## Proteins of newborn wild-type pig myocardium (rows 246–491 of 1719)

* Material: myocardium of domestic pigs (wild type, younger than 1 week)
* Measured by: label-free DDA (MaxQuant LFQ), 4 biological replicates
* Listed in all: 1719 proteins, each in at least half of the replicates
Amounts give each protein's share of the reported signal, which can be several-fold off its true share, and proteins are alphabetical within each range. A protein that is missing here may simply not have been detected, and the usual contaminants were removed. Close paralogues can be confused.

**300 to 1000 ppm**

| gene or accession | description |
| --- | --- |
| ATP5MF | ATP synthase F(0) complex subunit f, mitochondrial |
| CALR | Calreticulin |
| FABP4 | Fatty acid-binding protein, adipocyte |
| H3-3A | Histone H3.3 |
| HMGB1 | High mobility group protein B1 |
| MIF | Macrophage migration inhibitory factor |
| MYL7 | Myosin regulatory light chain 2, atrial isoform |
| NP_001020387.1 | histone H1.2 |
| NP_001139772.1 | fascin |
| NP_001230317.1 | heat shock protein beta-7 |
| NP_001230725.1 | NADH dehydrogenase |
| NP_001231795.1 | 60S acidic ribosomal protein P2 |
| PPP2R1A | Serine/threonine-protein phosphatase 2A 65 kDa regulatory subunit A alpha isoform |
| RACK1 | Small ribosomal subunit protein RACK1 |
| RPSA | Small ribosomal subunit protein uS2 |
| SOD1 | Superoxide dismutase [Cu-Zn] |
| TMSB4 | Thymosin beta-4 |
| XP_003123930.2 | lamin-B1 |
| XP_003125105.1 | poly(rC)-binding protein 1 |
| XP_003125231.4 | leucine-rich PPR motif-containing protein, mitochondrial |
| XP_003134215.1 | NADH dehydrogenase |
| XP_003353842.1 | stress-induced-phosphoprotein 1 |
| XP_003355850.1 | ubiquinone biosynthesis protein COQ9, mitochondrial |
| XP_003358947.2 | T-complex protein 1 subunit theta |
| XP_003483187.1 | glycerol-3-phosphate dehydrogenase 1-like protein |
| XP_005654810.2 | heterogeneous nuclear ribonucleoprotein M isoform X1 |
| XP_005656819.2 | acyl carrier protein, mitochondrial isoform X1 |
| XP_005662019.1 | 14-3-3 protein gamma |
| XP_005663224.1 | NADH dehydrogenase |
| XP_005665516.1 | cytochrome b-c1 complex subunit 6, mitochondrial isoform X1 |
| XP_013833854.1 | serpin A3-8 |
| XP_013839210.1 | actin-binding LIM protein 1 isoform X7 |
| XP_013851951.1 | NADH dehydrogenase |
| XP_020922018.1 | tropomodulin-1 |
| XP_020922794.1 | prohibitin |
| XP_020923425.1 | mitochondrial 2-oxoglutarate/malate carrier protein isoform X1 |
| XP_020928882.1 | CDGSH iron-sulfur domain-containing protein 1 |
| XP_020929418.1 | nidogen-1 isoform X2 |
| XP_020931400.1 | collagen alpha-3(VI) chain |
| XP_020933449.1 | carnitine O-acetyltransferase isoform X1 |
| XP_020935209.1 | dystrophin isoform X8 |
| XP_020940122.1 | laminin subunit alpha-2 |
| XP_020946119.1 | elongation factor 1-delta isoform X2 |
| XP_020947146.1 | probable ATP-dependent RNA helicase DDX17, partial |
| XP_020947462.1 | nascent polypeptide-associated complex subunit alpha isoform X1 |
| XP_020951193.1 | myomesin-3 isoform X2 |
| XP_020954198.1 | muscular LMNA-interacting protein isoform X22 |
| XP_020955153.1 | acyl-coenzyme A thioesterase 1-like |
| XP_020955331.1 | serpin A3-8 |
| XP_020957143.1 | fibrinogen alpha chain isoform X2 |
| XP_020957573.1 | nidogen-2 isoform X1 |

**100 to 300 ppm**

| id | protein name |
| --- | --- |
| AHCY | Adenosylhomocysteinase |
| AKR1A1 | Aldo-keto reductase family 1 member A1 |
| APOC3 | Apolipoprotein C-III |
| ATP1B1 | Sodium/potassium-transporting ATPase subunit beta-1 |
| CAV3 | Caveolin-3 |
| CFL2 | Cofilin-2 |
| CKB | Creatine kinase B-type |
| CYB5A | Cytochrome b5 |
| DBI | Acyl-CoA-binding protein |
| DDX39B | Spliceosome RNA helicase DDX39B |
| DSTN | Destrin |
| GDI2 | Rab GDP dissociation inhibitor beta |
| GLUD1 | Glutamate dehydrogenase 1, mitochondrial |
| HP | Haptoglobin |
| HPX | Hemopexin |
| ITIH4 | Inter-alpha-trypsin inhibitor heavy chain H4 |
| Jup | Junction plakoglobin |
| LAP3 | Cytosol aminopeptidase |
| MSN | Moesin |
| MT-ATP8 | ATP synthase F(0) complex subunit 8 |
| MYL6 | Myosin light polypeptide 6 |
| NP_001001867.1 | galectin-1 |
| NP_001032810.1 | cathepsin D precursor |
| NP_001103415.1 | cadherin-13 precursor |
| NP_001106913.1 | protein unc-45 homolog B |
| NP_001107756.1 | 60S ribosomal protein L5 |
| NP_001116558.1 | basigin precursor |
| NP_001131091.1 | 40S ribosomal protein S3a |
| NP_001132944.1 | proteasome subunit alpha type-6 |
| NP_001138314.1 | NADH dehydrogenase |
| NP_001163991.1 | T-complex protein 1 subunit beta |
| NP_001163993.1 | T-complex protein 1 subunit eta |
| NP_001172107.1 | NADH dehydrogenase |
| NP_001182048.1 | protein disulfide-isomerase A6 precursor |
| NP_001182437.1 | glycogen |
| NP_001183950.1 | hydroxysteroid dehydrogenase-like protein 2 |
| NP_001191212.1 | 40S ribosomal protein S4, X isoform |
| NP_001230144.1 | exportin-2 |
| NP_001230149.1 | lon protease homolog, mitochondrial |
| NP_001230268.1 | lumican precursor |
| NP_001230356.1 | T-complex protein 1 subunit alpha |
| NP_001230413.1 | neutral cholesterol ester hydrolase 1 |
| NP_001230485.1 | prohibitin-2 |
| NP_001230874.1 | heat shock protein 75 kDa, mitochondrial |
| NP_001231086.1 | peptidyl-prolyl cis-trans isomerase FKBP3 |
| NP_001231105.1 | MICOS complex subunit MIC19 |
| NP_001231109.1 | T-complex protein 1 subunit gamma |
| NP_001231141.1 | gap junction alpha-1 protein |
| NP_001231271.1 | omega-amidase NIT2 |
| NP_001231379.1 | nucleoside diphosphate kinase 3 isoform 2 precursor |
| NP_001231461.1 | dehydrogenase/reductase SDR family member 11 |
| NP_001231575.1 | NADH dehydrogenase |
| NP_001231672.1 | NADH dehydrogenase |
| NP_001231917.1 | NADH dehydrogenase |
| NP_001254763.1 | protein disulfide-isomerase A4 precursor |
| NP_001272902.1 | enoyl-CoA delta isomerase 1, mitochondrial |
| NP_001302707.1 | PDZ and LIM domain protein 1 |
| NP_001362314.1 | reticulon-4 isoform 1 |
| NP_999423.2 | cAMP-dependent protein kinase type II-alpha regulatory subunit |
| PCCA | Propionyl-CoA carboxylase alpha chain, mitochondrial |
| PCCB | Propionyl-CoA carboxylase beta chain, mitochondrial |
| PLG | Plasminogen |
| PLN | Phospholamban |
| PPP1CB | Serine/threonine-protein phosphatase PP1-beta catalytic subunit |
| PRKAR1A | cAMP-dependent protein kinase type I-alpha regulatory subunit |
| RNH1 | Ribonuclease inhibitor |
| RPLP0 | Large ribosomal subunit protein uL10 |
| RPLP1 | Large ribosomal subunit protein P1 |
| RPS18 | Small ribosomal subunit protein uS13 |
| RPS20 | Small ribosomal subunit protein uS10 |
| RPS3 | Small ribosomal subunit protein uS3 |
| SERPINA1 | Alpha-1-antitrypsin |
| SLC25A6 | ADP/ATP translocase 3 |
| SMPX | Small muscular protein |
| TFRC | Transferrin receptor protein 1 |
| TXN | Thioredoxin |
| VDAC3 | Non-selective voltage-gated ion channel VDAC3 |
| XP_001927782.1 | polyadenylate-binding protein 1 |
| XP_001927992.1 | lactoylglutathione lyase |
| XP_003121981.4 | phosphoglucomutase-like protein 5 |
| XP_003122917.2 | pyruvate dehydrogenase protein X component, mitochondrial |
| XP_003123233.2 | NADH dehydrogenase |
| XP_003124094.3 | NADH dehydrogenase |
| XP_003125148.1 | T-complex protein 1 subunit delta |
| XP_003126763.1 | NADH dehydrogenase |
| XP_003127326.2 | branched-chain-amino-acid aminotransferase, mitochondrial isoform X3 |
| XP_003129916.2 | heat shock protein beta-2 |
| XP_003130317.3 | laminin subunit beta-1 |
| XP_003131575.2 | puromycin-sensitive aminopeptidase |
| XP_003131576.3 | importin subunit beta-1 |
| XP_003132080.1 | fatty aldehyde dehydrogenase isoform X2 |
| XP_003134070.2 | 28S ribosomal protein S36, mitochondrial |
| XP_003134775.1 | NADH dehydrogenase |
| XP_003135104.1 | NADH dehydrogenase |
| XP_003135546.1 | isocitrate dehydrogenase |
| XP_003355965.1 | flavin reductase (NADPH) |
| XP_003357019.1 | vitamin D-binding protein |
| XP_003359029.4 | NADH dehydrogenase |
| XP_003361930.1 | NADH dehydrogenase |
| XP_003481579.1 | hsc70-interacting protein |
| XP_003481932.1 | basal cell adhesion molecule isoform X1 |
| XP_005652497.1 | serum deprivation-response protein |
| XP_005656086.1 | F-actin-capping protein subunit beta isoform X2 |
| XP_005656456.1 | methylmalonate-semialdehyde dehydrogenase |
| XP_005660263.1 | histidine triad nucleotide-binding protein 2, mitochondrial isoform X2 |
| XP_005660855.3 | elongation factor 1-gamma |
| XP_005661707.1 | cytochrome b-c1 complex subunit 8 |
| XP_005662075.1 | T-complex protein 1 subunit zeta |
| XP_005663322.1 | nestin |
| XP_005665433.3 | nexilin isoform X2 |
| XP_005667226.2 | mth938 domain-containing protein |
| XP_005667427.1 | transgelin isoform X1 |
| XP_005670765.1 | short-chain specific acyl-CoA dehydrogenase, mitochondrial isoform X1 |
| XP_005671069.2 | ankyrin-3 |
| XP_005672502.2 | NADH dehydrogenase |
| XP_005673018.1 | 14-3-3 protein beta/alpha |
| XP_005673555.2 | acyl-coenzyme A thioesterase 9, mitochondrial isoform X3 |
| XP_013843758.1 | proliferation-associated protein 2G4 isoform X1 |
| XP_013846116.1 | nucleophosmin |
| XP_013848215.2 | laminin subunit alpha-4 |
| XP_013854004.1 | EH domain-containing protein 2 |
| XP_020918475.1 | neural cell adhesion molecule 1 isoform X24 |
| XP_020919438.1 | ATP-dependent RNA helicase A isoform X1 |
| XP_020919974.1 | bifunctional glutamate/proline--tRNA ligase isoform X2 |
| XP_020920078.1 | atypical kinase COQ8A, mitochondrial |
| XP_020921284.1 | von Willebrand factor A domain-containing protein 8 |
| XP_020921369.1 | LIM domain only protein 7 isoform X25 |
| XP_020921673.1 | eukaryotic initiation factor 4A-I isoform X1 |
| XP_020921798.1 | rho GDP-dissociation inhibitor 1 isoform X2 |
| XP_020921804.1 | AP-2 complex subunit beta isoform X2 |
| XP_020922086.1 | protein disulfide-isomerase |
| XP_020923476.1 | eukaryotic translation initiation factor 5A-1 isoform X2 |
| XP_020924205.1 | guanine nucleotide-binding protein G(i) subunit alpha-2 isoform X1 |
| XP_020924703.1 | sarcolemmal membrane-associated protein isoform X28 |
| XP_020925256.1 | glycogenin-1 isoform X2 |
| XP_020925750.1 | D-beta-hydroxybutyrate dehydrogenase, mitochondrial |
| XP_020926226.1 | microtubule-associated protein 4 isoform X1 |
| XP_020926660.1 | Purkinje cell protein 4 isoform X2 |
| XP_020926910.1 | lipoma-preferred partner |
| XP_020927169.1 | ATP-dependent 6-phosphofructokinase, liver type |
| XP_020929117.1 | BAG family molecular chaperone regulator 3 |
| XP_020929150.1 | up-regulated during skeletal muscle growth protein 5 |
| XP_020929234.1 | dihydropyrimidinase-related protein 2 isoform X2 |
| XP_020929556.1 | heterogeneous nuclear ribonucleoprotein F |
| XP_020929816.1 | sorbin and SH3 domain-containing protein 1 isoform X30 |
| XP_020930042.1 | catenin alpha-3 isoform X3 |
| XP_020930619.1 | nucleolin isoform X2 |
| XP_020930797.1 | heterogeneous nuclear ribonucleoprotein A3 isoform X5 |
| XP_020930866.1 | tensin-1 |
| XP_020931923.1 | 3-hydroxyisobutyryl-CoA hydrolase, mitochondrial isoform X2 |
| XP_020932224.1 | T-complex protein 1 subunit epsilon isoform X1 |
| XP_020934812.1 | calnexin isoform X1 |
| XP_020934876.1 | 3-hydroxyisobutyrate dehydrogenase, mitochondrial |
| XP_020935185.1 | four and a half LIM domains protein 1 isoform X5 |
| XP_020936016.1 | ubiquitin-like modifier-activating enzyme 1 |
| XP_020936412.1 | rab GDP dissociation inhibitor alpha isoform X2 |
| XP_020936578.1 | calpastatin isoform X6 |
| XP_020938399.1 | NADH dehydrogenase |
| XP_020938403.1 | glutathione S-transferase P-like isoform X3 |
| XP_020939457.1 | interleukin enhancer-binding factor 3 isoform X4 |
| XP_020939991.1 | heterogeneous nuclear ribonucleoprotein H isoform X8 |
| XP_020940518.1 | matrin-3 isoform X4 |
| XP_020940687.1 | 40S ribosomal protein S14 |
| XP_020942022.1 | protein NipSnap homolog 2 |
| XP_020942055.1 | cytochrome c oxidase subunit 6A2, mitochondrial |
| XP_020943521.1 | 14-3-3 protein theta |
| XP_020943985.1 | sodium/calcium exchanger 1 isoform X10 |
| XP_020945244.1 | transgelin-2 |
| XP_020945693.1 | ras-related protein Rap-1A isoform X1 |
| XP_020946634.1 | ADP-ribosylation factor 3 isoform X1 |
| XP_020946851.1 | poly(rC)-binding protein 2 isoform X35 |
| XP_020948034.1 | pregnancy zone protein |
| XP_020949216.1 | liver carboxylesterase isoform X1 |
| XP_020949269.1 | delta(3,5)-Delta(2,4)-dienoyl-CoA isomerase, mitochondrial isoform X2 |
| XP_020949539.1 | peptidyl-prolyl cis-trans isomerase B |
| XP_020950008.1 | heterogeneous nuclear ribonucleoprotein L |
| XP_020951248.1 | chloride intracellular channel protein 4 |
| XP_020951502.1 | adenylate kinase 2, mitochondrial isoform X2 |
| XP_020951556.1 | splicing factor, proline- and glutamine-rich isoform X1 |
| XP_020951657.1 | adenylyl cyclase-associated protein 1 isoform X1 |
| XP_020951745.1 | band 4.1-like protein 3 isoform X1 |
| XP_020951864.1 | cadherin-2 |
| XP_020952403.1 | peroxiredoxin-1 |
| XP_020952581.1 | nuclease-sensitive element-binding protein 1 |
| XP_020953010.1 | EH domain-containing protein 4 |
| XP_020953154.1 | guanine nucleotide-binding protein G(I)/G(S)/G(T) subunit beta-1 |
| XP_020953529.1 | enoyl-CoA delta isomerase 2, mitochondrial isoform X1 |
| XP_020954007.1 | synemin |
| XP_020954051.1 | protein NDRG2 isoform X2 |
| XP_020954121.1 | chloride intracellular channel protein 1 |
| XP_020954784.1 | pyruvate kinase PKM isoform X8 |
| XP_020955035.1 | spectrin beta chain, erythrocytic |
| XP_020955873.1 | adenylyl cyclase-associated protein 2 |
| XP_020957543.1 | heterogeneous nuclear ribonucleoprotein D0 isoform X3 |
| XP_020957784.1 | fermitin family homolog 2 isoform X4 |